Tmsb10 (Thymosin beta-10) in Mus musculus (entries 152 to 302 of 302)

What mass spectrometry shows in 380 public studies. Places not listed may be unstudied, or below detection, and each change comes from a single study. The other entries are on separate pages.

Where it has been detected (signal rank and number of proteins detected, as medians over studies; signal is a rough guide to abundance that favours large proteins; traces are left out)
- right atrium [no. 1900 of 5500 (1 study)]
- pulmonary artery smooth muscle cells [no. 1300 of 2200 (1 study)]
- bone marrow inflammatory monocytes [no. 2300 of 6700 (1 study)]
- Purkinje cells [no. 1500 of 2600 (1 study)]
- gastrocnemius muscle [no. 2000 of 4700 (2 studies, 660 to 3400)]
- hepatocytes [no. 2200 of 5300 (2 studies, 2000 to 2300)]
- muscle stem cells [no. 2500 of 6900 (1 study)]
- cortical GFP-negative cells [no. 1700 of 3200 (1 study)]
- femur [no. 1900 of 3700 (2 studies, 770 to 3000)]
- cortical neurons (Mus musculus with West Nile virus) [no. 2200 of 4800 (1 study)]
- cultured microglia [no. 2600 of 7000 (1 study)]
- activated B cells [no. 2800 of 7800 (2 studies, 2100 to 3500)]
- lung tumor [no. 2200 of 4400 (1 study)]
- cardiomyocytes [no. 2500 of 5800 (2 studies, 2000 to 3000)]
- kidney glomerulus [no. 3200 of 8800 (1 study)]
- quadriceps muscle [no. 2200 of 4200 (2 studies, 1300 to 3200)]
- alveolar macrophages [no. 2200 of 4000 (1 study)]
- mini-oocytes [no. 2800 of 6000 (1 study)]
- intestinal epithelial cells [no. 3100 of 7300 (1 study)]
- thalamus [no. 3500 of 8800 (1 study)]
- Y1 cells [no. 2200 of 3400 (1 study)]
- reprogrammed hepatocytes [no. 2500 of 3800 (1 study)]
- forearm bone [no. 3200 of 6400 (1 study)]
- alveolar type 2 cells [no. 2500 of 3700 (1 study)]
- dentate gyrus granule cell layer [no. 2600 of 3700 (1 study)]
- spinal cord neural stem cells [no. 3100 of 5400 (1 study)]
- pelvis [no. 3400 of 6100 (1 study)]
- dentate gyrus [no. 3300 of 4700 (1 study)]
- spinal cord stem cell cultures [no. 4600 of 7700 (1 study)]
- embryo head [no. 4500 of 7400 (1 study)]

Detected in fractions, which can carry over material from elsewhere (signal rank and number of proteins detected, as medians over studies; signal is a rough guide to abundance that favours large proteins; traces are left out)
- iKras PDAC cells, OOPS organic phase [no. 13 of 2600 (1 study)]
- cytotoxic T cells, culture medium [no. 19 of 1000 (1 study)]
- MC38 cells, culture medium [no. 56 of 1800 (1 study)]
- cancer-associated fibroblasts, culture medium [no. 89 of 3400 (1 study)]
- pancreas, peptide fraction (molecular weight cut-off filtrate) [no. 53 of 510 (1 study)]
- bone marrow neutrophils, neutrophil extracellular traps (Mus musculus with SFTS virus) [no. 160 of 4200 (1 study)]
- inferior colliculus, synaptosome-enriched P2 fraction [no. 170 of 4700 (1 study)]
- blood plasma, VLDL [no. 46 of 240 (1 study)]
- bone marrow neutrophils, neutrophil extracellular traps [no. 230 of 4600 (1 study)]
- brain, peptide fraction (molecular weight cut-off filtrate) [no. 100 of 630 (1 study)]
- C2C12 myotubes, culture medium [no. 170 of 1200 (1 study)]
- 8661 pancreatic cancer cells, culture medium [no. 290 of 2600 (1 study)]
- stem cells, chromatin [no. 380 of 4300 (1 study)]
- embryonic stem cells, acid-extracted histones [no. 210 of 1200 (1 study)]
- primary myoblasts, cytoplasm [no. 390 of 3800 (1 study)]
- cortical neurons, axons [no. 230 of 1100 (1 study)]
- cortical cultures, culture medium (Mus musculus with Human alphaherpesvirus 1) [no. 350 of 2600 (1 study)]
- dental epithelium, nucleus [no. 310 of 2000 (1 study)]
- Neuro-2a cells, soluble fraction [no. 260 of 1300 (1 study)]
- bone marrow, cytoplasm [no. 650 of 7300 (1 study)]
- 9091 pancreatic cancer cells, culture medium [no. 420 of 2700 (1 study)]
- astrocytes, culture medium [no. 480 of 3400 (1 study)]
- dermal fibroblasts, culture medium [no. 320 of 1200 (2 studies, 150 to 480)]
- E0771 LM2 cells, plasma membrane [no. 600 of 3300 (1 study)]
- cortical cultures, culture medium [no. 540 of 2500 (1 study)]

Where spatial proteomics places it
- cytosol [E14TG2a cells]
- plasma membrane (UniProt gives cytoplasm and cytoskeleton) [cortical neurons]

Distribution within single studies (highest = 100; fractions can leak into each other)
- spleen 100, lung 89
- MII oocytes 100, 4-cell embryo 75, late 2-cell embryo 75, late 1-cell embryo 66, down to blastocyst 26
- BV-2 cells 100, cultured microglia 12, microglia 10
- brain 100, kidney 15, liver 11
- dorsal root ganglion 100, sciatic nerve 25

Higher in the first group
- high-fat diet vs regular chow diet, 3 months, in aorta of Ldlr-deficient mice: 2.3-fold (n=4)
- high-fat diet vs regular chow diet, 6 months, in aorta of Ldlr-deficient mice: 3.6-fold (n=4)
- activated vs naive, in primary B cells from mouse lymph nodes: 4.2-fold (n=3)
- mTOR inhibitor (5 days) vs normal E4.5, in single pre-implantation mouse embryos: 1.8-fold (n=4)
- neonatal vs normal-hearing adult, in cochleae of male BALB/c mice vs cochleae of adult male BALB/c mice: 2.9-fold (n=3)
- 8 weeks high-fat diet vs 8 weeks regular chow, in epididymal visceral white adipose tissue of mice: 3.4-fold (n=5)
- 4 weeks high-fat diet then 4 weeks chow vs 8 weeks regular chow, in epididymal visceral white adipose tissue of mice: 4-fold (n=5)
- 50 nM rapamycin (40 h) vs DMSO in Elp3 knockout cells, in mouse EPP2 pancreatic cancer cells with doxycycline-induced Cas9: 1.6-fold (n=5)
- 120 h vs 0 h, in mouse embryonic stem cell-derived gastruloids: quantified only in 120 h (n=3)
- LPS (24 h) vs untreated, in wild type cells, in immortalized adult-derived mouse microglial (IMG) cells: 2.5-fold (n=3)
- LPS (24 h) vs untreated, in Kdm5b knockout cells, in immortalized adult-derived mouse microglial (IMG) cells: 1.7-fold (n=3)
- transfected Kdo2-lipid A (1 ng/mL, 24 h) vs untreated, in immortalized bone-marrow-derived macrophages from mice: 1.8-fold (n=3)
- LPS (6 h) vs untreated, in immortalized mouse macrophages (wild type): 3.3-fold (n=3)
- LPS (24 h) vs untreated, in immortalized mouse macrophages (wild type): 2.7-fold (n=3)
- LPS (24 h) vs untreated, in MARCKS knockout cells, in immortalized mouse macrophages with CRISPR MARCKS knockout: 2.1-fold (n=3)
- 30% caloric restriction vs ad libitum feeding, both with vehicle, in kidney of adult male C57Bl6 mice: quantified only in restriction + vehicle (n=5)
- hepatocyte Tsc1 knockout vs wild type, in livers of adult female mice after 24 h fasting: 1.6-fold (n=4)
- hepatocyte Tsc1 knockout with RagA GTP vs wild type, in livers of adult female mice after 24 h fasting: 4.9-fold (n=4)
- advanced NASH (fibrotic) vs normal, in liver of mice: 1.8-fold (n=8)
- high-fat diet vs regular chow diet, 3 months, in liver of Ldlr-deficient mice: 4.3-fold (n=6)
- high-fat diet vs regular chow diet, 6 months, in liver of Ldlr-deficient mice: 3.1-fold (n=6)
- HCC recurrence vs no recurrence, in distant normal liver tissue of mice with hepatocellular carcinoma: 6.5-fold (n=7)
- fast food-mimicking diet vs low-fat diet, both at 22 °C for 24 weeks, in liver of adult male mice: 3-fold (n=6)
- high-fat diet vs normal chow diet, in liver of mice: 1.7-fold (n=8)
- bleomycin (21 days) vs PBS, in wild type, in lung of adult C57BL/6J mice: 2-fold (n=3)
- APP NL-G-F knock-in vs wild type, 12 months old, in CD11b-positive microglia isolated from cerebrum of mice: 1.5-fold (n=3)
- E17 vs E15.5, in polysome fraction from neocortex of CD-1 mice: 2.4-fold (n=3)
- rd10 (vehicle-treated) vs normal C57BL/6J, in neural retina of mice at postnatal day 18: 1.7-fold (n=4)
- postnatal day 5 vs day 2, in oocytes isolated from mouse ovaries: 1.6-fold (n=6)
- cerulein-induced acute pancreatitis vs sham, in pancreas of mice: quantified only in AP (n=6)
- Pkp2 conditional knockout vs control, in right ventricle of mice: 2.9-fold (n=5)
- chronic hypoxia vs standard chow diet (normoxia), in right ventricle of adult mice: 3.1-fold (n=4)
- early diplotene vs late pachytene spermatocytes, in sorted male germ cells from mouse testis: 1.8-fold (n=3)
- high-fat diet vs control diet, in visceral white adipose tissue of adult male C57BL/6 mice: 2.3-fold (n=6)
- high-fat diet in low responders vs control diet, in visceral white adipose tissue of adult male C57BL/6 mice: 2-fold (n=6)

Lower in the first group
- 8-cell embryo vs 4-cell embryo, in mouse oocytes and preimplantation embryos: 1.5-fold (n=3)
- trametinib plus nintedanib (3 days) vs untreated, in secreted proteins in concentrated culture supernatant of mouse 9091 pancreatic cancer cells: 2.2-fold (n=3)
- trametinib plus nintedanib (7 days) vs untreated, in secreted proteins in concentrated culture supernatant of mouse 9091 pancreatic cancer cells: 2.3-fold (n=3)
- LPS + IL-4 stimulation vs naive, in primary B cells from mouse lymph nodes, activated in culture: 4.4-fold (n=3)
- LPS and IL-4 (24 h) vs naive, in CD19+ B cells sorted from lymph nodes of adult C57BL/6 mice: 5.8-fold (n=3)
- anti-CD40 (40 h) vs naive, in B cells purified from lymph nodes of adult C57BL/6 mice: 2-fold (n=3)
- anti-CD40 + IL-4 (40 h) vs naive, in B cells purified from lymph nodes of adult C57BL/6 mice: 3.2-fold (n=3)
- anti-IgM (40 h) vs naive, in B cells purified from lymph nodes of adult C57BL/6 mice: 2.1-fold (n=3)
- anti-IgM + anti-CD40 + IL-4 (40 h) vs naive, in B cells purified from lymph nodes of adult C57BL/6 mice: 2.3-fold (n=3)
- anti-IgM + IL-4 (40 h) vs naive, in B cells purified from lymph nodes of adult C57BL/6 mice: 4.3-fold (n=3)
- LPS (4 h) vs saline, in top7-abundant-protein-depleted plasma of C57BL/6J mice: 2.5-fold (n=3)
- insulin (10 nM, 6 h) vs untreated, in conditioned serum-free medium of differentiated C2C12 myotubes: 5-fold (n=5)
- FOXK1 overexpression vs empty vector, both activated with CD3/CD28 for 48 h, in primary CD4+ T cells from mice transduced with a Foxk1 vector vs primary CD4+ T cells from mice transduced with an empty vector: 2.1-fold (n=4)
- CD3/CD28 activation for 24 h vs non-stimulated, empty vector, in primary CD4+ T cells from mice transduced with an empty vector: 4.7-fold (n=4)
- CD3/CD28 activation for 48 h vs non-stimulated, empty vector, in primary CD4+ T cells from mice transduced with an empty vector: 5-fold (n=4)
- CD3/CD28 stimulation for 48 h vs not stimulated, Foxk1 knockout, in CD8+ T cells from wild-type mice: 4.1-fold (n=4)
- wild-type C. rodentium-attached cells (6 dpi) vs uninfected, in EpCAM+ colonic epithelial cells sorted from distal colon of C57BL/6 mice: 1.5-fold (n=3)
- CYLD-deficient vs wild-type, day 4 of reprogramming, in mouse embryonic fibroblasts and early iPSC colonies during reprogramming with Yamanaka factors: 2.3-fold (n=3)
- 72 h of epiblast-like cell induction vs untreated, in mouse embryonic stem cells (E14TG2a) differentiated towards epiblast-like cells: 1.6-fold (n=4)
- 2iL to serum/LIF for 3 days vs 2iL, in mouse E14Tg2a embryonic stem cells: quantified only in 2iL ground state (n=3)
- catalytic-mutant LSD1 (A540E/K662A) rescue vs Lsd1 knockout, in mouse CCE embryonic stem cells: 1.5-fold (n=4)
- cyclopiazonic acid (36 h) vs untreated, in cranial motor neurons induced from mouse embryonic stem cells: 2.5-fold (n=2)
- RDEB vs wild type, 3-4 weeks old, in forepaws of mice: 4.7-fold (n=3)
- hypoxia (10% O2) 48 h vs normoxia, in mouse HL-1 cardiomyocyte cells: 2.3-fold (n=3)
- differentiated enterocyte-like state (Wnt inhibition with IWP-2) vs crypt-like state (Wnt stimulation with CHIR99021), in mini-gut organoids grown from mouse Lgr5+ intestinal stem cells in Matrigel: 2.5-fold (n=3)
- differentiated (Wnt inhibition, IWP-2) vs crypt-like (Wnt stimulation, CHIR99021), in mini-gut organoids grown in Matrigel from mouse Lgr5+ intestinal stem cells: 2.5-fold (n=3)
- IgE and IL-33 vs untreated, in cultured primary mouse mast cells: 1.5-fold (n=4)
- IgE, IL-4 and IL-33 vs untreated, in cultured primary mouse mast cells: 1.9-fold (n=4)
- 24 h activation with anti-CD3/CD28 vs resting, young mice, in naive CD4+ T cells purified from spleens of mice: 2.2-fold (n=3)
- valinomycin vs vehicle, in mouse NIH-3T3 fibroblasts: 2.1-fold (n=3)
- Mfn2 knockout vs control, at 8 weeks, in YFP-high sorted Purkinje neurons of mice: 1.8-fold (n=3)
- R6/2 vs non-carrier, both with astrocyte-targeted ZFP, in striatum of mice: 1.6-fold (n=3)
- hypoxia vs normoxia, wild type, in murine T cells: 1.9-fold (n=4)

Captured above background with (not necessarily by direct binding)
- Advillin-Cre TurboID vs Cre-negative control, both given biotin water, in streptavidin pull-downs from L3-L5 dorsal root ganglia of adult mice fed biotin water: quantified only in TurboID neurons (n=8)
- TMEM192-3xHA anti-HA LysoIP vs untagged background, cells expressing human APOE3, in anti-HA lysosome immunoprecipitates from mouse Neuro-2a neuroblastoma cells: 29-fold (n=3)
- SSBP1 antibody vs PABPC1 antibody, in antibody-guided proximity-labeling pull-downs from mouse RAW264.7 macrophage cells: 4.6-fold (n=3)

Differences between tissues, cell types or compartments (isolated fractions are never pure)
- CD11b-high vs CD11b-low precursors, both from control mice, in Mus musculus bone marrow monocytes: 2-fold higher (n=4)
- isolated brain endothelial cells vs full brain tissue, in Mus musculus: 1.8-fold lower (n=4)
- secretory progenitors and deep crypt secretory cells vs stem cells, in Mus musculus: 2.3-fold higher (n=3)
- tuft cells vs secretory progenitors and deep crypt secretory cells, in Mus musculus: 2.3-fold lower (n=3)
- distal vs proximal colon epithelium, in Mus musculus: 2.8-fold lower (n=4)
- dorsal spinal cord vs dorsal root ganglia, in Mus musculus: 16-fold lower (n=6)
- kidney vs brain, in Mus musculus: 6.9-fold lower (n=2)
- abscess vs cortex, 4 days post infection, in Mus musculus: 3-fold higher (n=3)
- Lgr5-high cells vs Lgr5-low cells, in Mus musculus: 2.3-fold higher (n=12)
- liver vs brain, in Mus musculus: 8.8-fold lower (n=2)
- lung vs kidney, in Mus musculus: quantified only in lung (n=3)
- pDC vs cDC1, in Mus musculus: 14-fold lower (n=4)

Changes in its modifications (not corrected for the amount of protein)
- S12 phosphorylation (Q6ZWY8): HBSS starvation (1 h) vs fed DMEM, in ULK1-re-expressing cells, in ULK1/ULK2 double knockout mouse embryonic fibroblasts: 1.8-fold lower (n=5)
- T23 phosphorylation (Q6ZWY8): day 3 vs day 1 after plating, Erk1 R84H, in mouse NIH3T3 cell clones stably expressing human Erk1: 4.8-fold higher (n=3)
- T23 phosphorylation (Q6ZWY8): day 3 vs day 1 after plating, Erk1 R84S, in mouse NIH3T3 cell clones stably expressing human Erk1: 3.1-fold higher (n=3)
- T23 phosphorylation (Q6ZWY8): Fgfr2 lacking exon 18 overexpression vs GFP, in mouse NMuMG mammary epithelial cells stably expressing the indicated construct: 3.2-fold higher (n=4)
- T23 phosphorylation (Q6ZWY8): Fgfr2 lacking exon 18 vs full-length Fgfr2, in mouse NMuMG mammary epithelial cells stably expressing the indicated construct: 1.9-fold higher (n=4)
- T23 phosphorylation (Q6ZWY8): Fgfr2 lacking exon 18 fused to Bicc1 vs full-length Fgfr2 fused to Bicc1, in mouse NMuMG mammary epithelial cells stably expressing the indicated construct: 1.7-fold higher (n=3)